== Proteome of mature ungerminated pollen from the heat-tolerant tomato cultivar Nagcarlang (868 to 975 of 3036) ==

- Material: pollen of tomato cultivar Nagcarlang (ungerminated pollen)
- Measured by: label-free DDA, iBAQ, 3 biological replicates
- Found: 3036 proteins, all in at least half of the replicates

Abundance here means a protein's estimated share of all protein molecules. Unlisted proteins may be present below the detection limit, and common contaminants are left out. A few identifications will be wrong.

id	protein	organism	abundance (ppm)	detected in
SYTC	Solyc12g089330.2.1 Calcium-dependent lipid-binding (CaLB domain) family protein (AHRD V3.3 *** A0A1P8BD17_ARATH)	Arabidopsis thaliana	120	3/3
ARALYDRAFT_914306	Solyc08g007800.3.1 SPX domain-containing protein (AHRD V3.3 *** D7MDY2_ARALL)	Arabidopsis lyrata	120	3/3
Solyc05g051850.3.1putativemyo-inositol-1	Solyc05g051850.3.1 putative myo-inositol-1-phosphatase		120	3/3
Solyc12g040680.2.1mitogen-activatedprote	Solyc12g040680.2.1 mitogen-activated protein kinase 16		120	3/3
A0A2G3BN67	Solyc12g006250.3.1 Vesicle transport protein (AHRD V3.3 *** A0A2G3BN67_CAPCH)		120	3/3
Solyc06g073790.3.140SribosomalproteinS.1	Solyc06g073790.3.1 40S ribosomal protein S.1		120	3/3
M569_08931	Solyc03g078150.3.1 Amino acid transporter family protein (AHRD V3.3 *** S8E0T7_9LAMI)	Genlisea aurea	120	3/3
Solyc05g010440.2.1Choline/ethanolamineph	Solyc05g010440.2.1 Choline/ethanolaminephosphotransferase.1		120	3/3
A0A2G3CZI1	Solyc03g118000.1.1 Inositol polyphosphate multikinase (AHRD V3.3 *** A0A2G3CZI1_CAPCH)		120	3/3
PGM	Solyc04g076830.4.1 Phosphoglycerate mutase-like protein (AHRD V3.3 *** Q8LGT8_SOYBN)	Glycine max	120	3/3
CQW23_06556	Solyc12g008360.2.1 Dolichyl-diphosphooligosaccharide--protein glycosyltransferase subunit STT3A (AHRD V3.3 *** A0A2G2X3M2_CAPBA)	Capsicum baccatum	110	3/3
A0A2G3C063	Solyc07g049450.3.1 Protein disulfide-isomerase like 2-2 (AHRD V3.3 *** A0A2G3C063_CAPCH)		110	3/3
CQW23_17580	Solyc07g055210.3.1 Aspartate aminotransferase (AHRD V3.3 *** A0A2G2WE83_CAPBA)	Capsicum baccatum	110	3/3
Solyc02g005350.3.1succinyl-CoAligasealph	Solyc02g005350.3.1 succinyl-CoA ligase alpha 2 subunit		110	3/3
T459_13952	Solyc04g009410.3.1 Proteasome subunit beta (AHRD V3.3 *** A0A2G2ZG08_CAPAN)	Capsicum annuum	110	3/3
A0A0C5ARN6	Solyc00g500112.1.1 NADH-ubiquinone oxidoreductase chain 5 (AHRD V3.3 *-* A0A0C5ARN6_HYONI)	Hyoscyamus niger	110	3/3
L195_g018498	Solyc02g014560.3.1 Calcium uptake protein mitochondrial-like (AHRD V3.3 *** A0A2K3MWX9_TRIPR)	Trifolium pratense	110	3/3
CTI12_AA123520	Solyc03g113790.4.1 Glucose-1-phosphate adenylyltransferase family protein (AHRD V3.3 *** A0A2U1PR08_ARTAN)	Artemisia annua	110	3/3
Solyc06g066600.3.1plastidicglucosetransl	Solyc06g066600.3.1 plastidic glucose translocator 2		110	3/3
CEY00_Acc06983	Solyc01g108310.4.1 La-related protein like (AHRD V3.3 *** A0A2R6RH75_ACTCH)	Actinidia chinensis	110	3/3
Solyc06g068160.3.1SNF4	Solyc06g068160.3.1 SNF4		110	3/3
T459_17866	Solyc06g072140.4.1 Serine/threonine-protein phosphatase (AHRD V3.3 *** A0A1U8HAQ4_CAPAN)	Capsicum annuum	110	3/3
A0A1U8FNY1	Solyc02g092270.3.1 NADH dehydrogenase [ubiquinone] iron-sulfur protein 4, mitochondrial (AHRD V3.3 *** A0A1U8FNY1_CAPAN)	Capsicum annuum	110	3/3
Solyc07g053260.3.1tft9	Solyc07g053260.3.1 tft9		110	3/3
NINV4	Solyc06g065210.4.1 Neutral/alkaline invertase (AHRD V3.3 *** I0CL58_MANES)	Manihot esculenta	110	3/3
Solyc12g095990.2.1RNAhelicaseDEAD40	Solyc12g095990.2.1 RNA helicase DEAD40		110	3/3
CQW23_12793	Solyc05g052510.4.1 Clathrin heavy chain (AHRD V3.3 *** A0A2G2WTL3_CAPBA)	Capsicum baccatum	110	3/3
T459_25517	Solyc10g074700.2.1 Ethanolamine-phosphate cytidylyltransferase (AHRD V3.3 *** A0A2G2YKZ4_CAPAN)	Capsicum annuum	110	3/3
CTI12_AA296360	Solyc10g054780.2.1 Alpha/Beta hydrolase fold protein (AHRD V3.3 *** A0A2U1N7V3_ARTAN)	Artemisia annua	110	3/3
BVC80_1707g41	Solyc06g069080.3.1 Tetratricopeptide repeat (AHRD V3.3 *** A0A200Q6C1_9MAGN)	Macleaya cordata	110	3/3
Solyc05g051390.3.1Kinase-interactingprot	Solyc05g051390.3.1 Kinase-interacting protein.1		110	3/3
T459_19873	Solyc07g049360.3.1 Small ubiquitin-related modifier (AHRD V3.3 *** A0A1U8FER0_CAPAN)	Capsicum annuum	110	3/3
T459_23466	Solyc12g005920.2.1 Fimbrin-4 (AHRD V3.3 *** A0A2G2YSR9_CAPAN)	Capsicum annuum	110	3/3
CQW23_18491	Solyc08g015680.1.1 Potassium transporter (AHRD V3.3 *** A0A2G2W316_CAPBA)	Capsicum baccatum	110	3/3
A0A2G3CXG1	Solyc03g097290.4.1 Alanine--tRNA ligase (AHRD V3.11 *** tr		110	3/3
LOC109705638	Solyc06g007250.4.1 Plant intracellular Ras-group-related LRR protein 8 (AHRD V3.3 *** A0A199VAW6_ANACO)	Ananas comosus	110	3/3
A0A2G2ZYL4	Solyc03g083610.4.1 UMP-CMP kinase (AHRD V3.3 *** A0A2G2ZYL4_CAPAN),Pfam:PF00406	Capsicum annuum	110	3/3
A0A2G2Z9B1	Solyc06g053670.1.1 Enoyl-CoA delta isomerase 2, peroxisomal (AHRD V3.3 *** A0A2G2Z9B1_CAPAN)	Capsicum annuum	110	3/3
A0A2G3CBM0	Solyc06g076150.3.1 Eukaryotic translation initiation factor 3 subunit C (AHRD V3.3 *** A0A2G3CBM0_CAPCH)		110	3/3
T459_10498	Solyc03g116390.5.1 Late embryogenesis abundant protein Dc3 (AHRD V3.11 *** tr	Capsicum annuum	110	3/3
T459_10051	Solyc03g111180.3.1 Aspartyl aminopeptidase (AHRD V3.3 *** A0A1U8FXA5_CAPAN)	Capsicum annuum	110	3/3
T459_20221	Solyc07g053650.4.1 26S proteasome non-ATPase regulatory subunit 2 homolog (AHRD V3.3 *** A0A2G2Z400_CAPAN)	Capsicum annuum	110	3/3
Solyc03g045090.3.1dihydroflavonol4-reduc	Solyc03g045090.3.1 dihydroflavonol 4-reductase/flavanone protein (AHRD V3.3 *** AT3G02420.1)		110	3/3
L195_g005645	Solyc12g095960.3.1 RNA-binding KH domain protein (AHRD V3.3 *-* A0A2K3P1D4_TRIPR)	Trifolium pratense	110	3/3
A0A2G3CHZ4	Solyc05g052470.3.1 Ferritin (AHRD V3.3 *** A0A2G3CHZ4_CAPCH)		100	3/3
Solyc01g091650.3.1COP9signalosomecomplex	Solyc01g091650.3.1 COP9 signalosome complex subunit.1		100	3/3
BVC80_9093g23	Solyc06g076930.2.1 ABC transporter-like (AHRD V3.3 *** A0A200PWT6_9MAGN)	Macleaya cordata	100	3/3
At3g59350	Solyc10g078940.2.1 Protein kinase superfamily protein (AHRD V3.3 *** A0A1I9LM53_ARATH)	Arabidopsis thaliana	100	3/3
CTI12_AA599220	Solyc07g055850.5.1 Ubiquinone biosynthesis O-methyltransferase (AHRD V3.11 *** tr	Artemisia annua	100	3/3
Solyc04g082670.4.1Dolichyl-diphosphoolig	Solyc04g082670.4.1 Dolichyl-diphosphooligosaccharide--protein glycosyltransferase subunit.1		100	3/3
LOC102601054	Solyc12g010840.2.1 Ketol-acid reductoisomerase (AHRD V3.3 *** M1ADA6_SOLTU)	Solanum lycopersicum	100	3/3
LC_TR14231_c0_g1_i1_g.48925	Solyc06g076980.4.1 O-glucosyltransferase rumi (AHRD V3.3 *** A0A1J3EAC8_NOCCA)	Noccaea caerulescens	100	3/3
T459_19249	Solyc07g008350.3.1 Mitochondrial outer membrane protein porin 4 (AHRD V3.3 *** A0A2G2Z131_CAPAN)	Capsicum annuum	100	3/3
Solyc09g011310.3.1PR.1	Solyc09g011310.3.1 PR.1		100	2/3
A0A2G3CC56	Solyc06g083800.4.1 CRIB domain-containing protein RIC6 (AHRD V3.3 *** A0A2G3CC56_CAPCH)		100	3/3
A0A2G3CPQ3	Solyc04g077970.5.1 Adenine phosphoribosyltransferase 3 (AHRD V3.11 *** tr		100	3/3
T459_27183	Solyc05g012340.4.1 Erlin-2 (AHRD V3.3 *** A0A2G2YD74_CAPAN)	Capsicum annuum	100	3/3
LOC108980351	Solyc04g081740.3.1 prostaglandin E synthase 2-like (AHRD V3.3 *** A0A2I4DI11_9ROSI)	Juglans regia	100	3/3
Solyc03g113200.1.1proteinPX.1	Solyc03g113200.1.1 protein PX.1		100	3/3
A0A2G2YLL8	Solyc10g086040.2.1 Mitochondrial import inner membrane translocase subunit TIM14 (AHRD V3.3 *** A0A2G2YLL8_CAPAN)	Capsicum annuum	100	3/3
A0A2G3C8H4	Solyc06g063000.3.1 Oligouridylate-binding protein 1A (AHRD V3.3 *** A0A2G3C8H4_CAPCH)		100	3/3
T459_31356	Solyc12g099660.2.1 Glucosidase 2 subunit beta (AHRD V3.3 *-* A0A2G2YBK1_CAPAN)	Capsicum annuum	100	3/3
LOC_Os12g14070	Solyc01g103450.3.1 70 kDa heat shock protein (AHRD V3.3 *** Q2QV45_ORYSJ)	Oryza sativa	100	3/3
T459_19754	Solyc07g032100.3.1 Coatomer subunit alpha (AHRD V3.3 *** A0A2G2Z2H7_CAPAN)	Capsicum annuum	100	3/3
Solyc01g016470.3.160Sacidicribosomalprot	Solyc01g016470.3.1 60S acidic ribosomal protein .1		100	3/3
T459_24945	Solyc10g008820.5.1 GDSL esterase/lipase (AHRD V3.11 *** tr	Capsicum annuum	100	3/3
CQW23_15793	Solyc06g083380.3.1 Acyl-[acyl-carrier-protein] hydrolase (AHRD V3.3 *** A0A2G2WN18_CAPBA)	Capsicum baccatum	100	3/3
BVC80_1289g112	Solyc11g006420.2.1 Pyrimidine 5-nucleotidase (AHRD V3.3 *** A0A200Q9M8_9MAGN)	Macleaya cordata	99	3/3
BVC80_883g7	Solyc10g078830.2.1 Phosducin (AHRD V3.3 *** A0A200RD62_9MAGN)	Macleaya cordata	98	3/3
CTI12_AA361520	Solyc11g005360.2.1 BolA protein (AHRD V3.3 *** A0A2U1MMC0_ARTAN)	Artemisia annua	98	3/3
Solyc11g008770.2.1LET.1	Solyc11g008770.2.1 LET.1		98	3/3
A0A2W4F7J2	Solyc10g051350.2.1 NADH-quinone oxidoreductase subunit I (AHRD V3.3 *** A0A2W4F7J2_9RHIZ)	Rhizobium tubonense	98	3/3
T459_28675	Solyc11g069050.2.1 4-coumarate--CoA ligase-like 7 (AHRD V3.3 *** A0A1U8ELY2_CAPAN)	Capsicum annuum	97	3/3
A0A2G3DD77	Solyc07g008720.4.1 Nascent polypeptide-associated complex subunit beta (AHRD V3.3 *** A0A2G3DD77_CAPCH)		97	3/3
rad23	Solyc02g063130.4.1 RAD23 protein (AHRD V3.3 *** Q9STA6_SOLLC)	Solanum lycopersicum	97	3/3
BVC80_9075g70	Solyc01g106080.4.1 Methylmalonate-semialdehyde dehydrogenase (AHRD V3.3 *** A0A200PUD7_9MAGN)	Macleaya cordata	97	3/3
A0A2G2VN77	Solyc11g065830.2.1 Dicarboxylate transporter 1, chloroplastic (AHRD V3.3 *** A0A2G2VN77_CAPBA)	Capsicum baccatum	97	3/3
A0A1U6JVN3	Solyc09g083410.4.1 N-carbamoyl-L-amino-acid hydrolase (AHRD V3.3 *** A0A1U6JVN3_9BACI)		96	3/3
LOC108983829	Solyc01g098880.3.1 serine--tRNA ligase-like (AHRD V3.3 *** A0A2I4DVH0_9ROSI)	Juglans regia	96	3/3
CTI12_AA097210	Solyc11g008070.1.1 Hyccin (AHRD V3.3 *** A0A2U1PKY1_ARTAN)	Artemisia annua	96	3/3
Solyc12g007060.1.1serine-richprotein-lik	Solyc12g007060.1.1 serine-rich protein-like protein (AHRD V3.3 --* AT5G55980.1)		96	3/3
L195_g034492	Solyc03g121360.1.1 Charged multivesicular body protein 1-like (AHRD V3.3 *** A0A2K3LIZ7_TRIPR)	Trifolium pratense	95	3/3
CPK18	Solyc10g005750.3.1 Calcium-dependent protein kinase (AHRD V3.3 *-* B2KTA9_WHEAT)	Triticum aestivum	95	3/3
CQW23_13236	Solyc05g053830.3.1 Protein transport protein SEC23 (AHRD V3.3 *** A0A2G2WUU4_CAPBA)	Capsicum baccatum	95	3/3
Solyc04g076090.3.1glucose-6-phosphateiso	Solyc04g076090.3.1 glucose-6-phosphate isomerase		95	3/3
T459_18284	Solyc06g076450.3.1 Ras-related protein RABA2c (AHRD V3.3 *** A0A1U8H2Q8_CAPAN)	Capsicum annuum	94	3/3
CQW23_26046	Solyc05g013820.4.1 Proteasome subunit beta (AHRD V3.3 *** A0A2G2VMP0_CAPBA)	Capsicum baccatum	94	3/3
T459_33330	Solyc01g098780.3.1 Signal peptidase complex subunit 3 (AHRD V3.3 *** A0A2G2XZA0_CAPAN)	Capsicum annuum	93	3/3
CEY00_Acc06377	Solyc01g011040.3.1 Leucine-rich repeat receptor-like protein kinase (AHRD V3.3 *** A0A2R6RFK8_ACTCH)	Actinidia chinensis	93	3/3
A0A1U8GQ51	Solyc03g094010.3.1 Glutamate dehydrogenase (AHRD V3.3 *** A0A1U8GQ51_CAPAN)	Capsicum annuum	93	3/3
T459_17651	Solyc06g069530.3.1 Biotin carboxyl carrier protein of acetyl-CoA carboxylase (AHRD V3.3 *** A0A1U8FI08_CAPAN)	Capsicum annuum	93	3/3
Solyc05g006590.3.1proteinphosphatase2Aca	Solyc05g006590.3.1 protein phosphatase 2A catalytic subunit 1		92	3/3
D8L9N9	Solyc01g094700.5.1 Glycerol-3-phosphate acyltransferase, expressed (AHRD V3.11 *** tr	Triticum aestivum	92	3/3
Solyc08g029110.3.1ProteinMEM.1	Solyc08g029110.3.1 Protein MEM.1		92	3/3
At2g17320	Solyc10g074590.2.1 Pantothenate kinase (AHRD V3.3 *** A0A178VSI6_ARATH)	Arabidopsis thaliana	91	3/3
T459_16220	Solyc06g005910.5.1 Tubulin beta chain (AHRD V3.11 *** tr	Capsicum annuum	91	3/3
Solyc12g010020.3.1LeucineaminopeptidaseA	Solyc12g010020.3.1 Leucine aminopeptidase A1		91	3/3
Solyc04g160240.1.1WDrepeatproteinChr1:26			91	3/3
CFOL_v3_29945	Solyc01g103680.3.1 DUF1682 domain-containing protein (AHRD V3.3 *** A0A1Q3D239_CEPFO)	Cephalotus follicularis	91	3/3
E5GCJ4	Solyc01g057700.1.1 Calcium-dependent protein kinase (AHRD V3.3 *** E5GCJ4_CUCME)	Cucumis melo	91	3/3
Solyc11g043130.2.1Phosphatidylinositol4-	Solyc11g043130.2.1 Phosphatidylinositol 4-kinase alpha.1		90	3/3
L195_g021774	Solyc04g081810.5.1 Subtilisin-like protease-like protein (AHRD V3.11 *** tr	Trifolium pratense	90	3/3
Solyc11g022590.1.1trypsininhibitor-likep	Solyc11g022590.1.1 trypsin inhibitor-like protein precursor		90	3/3
T459_25988	Solyc07g014660.3.1 Dirigent protein 17 (AHRD V3.3 *** A0A1U8F8S3_CAPAN)	Capsicum annuum	90	3/3
Solyc11g070050.2.1hypotheticalprotein(AH	Solyc11g070050.2.1 hypothetical protein (AHRD V3.3 *** AT4G32930.1)		90	3/3
A0A2G3AYA8	Solyc01g008370.4.1 26S proteasome non-ATPase regulatory subunit 7 (AHRD V3.11 *** tr		89	3/3
Solyc03g115490.1.1Complex.1	Solyc03g115490.1.1 Complex.1		88	3/3
CTI12_AA085930	Solyc07g053460.5.1 Cysteine protease (AHRD V3.11 *** tr	Artemisia annua	88	3/3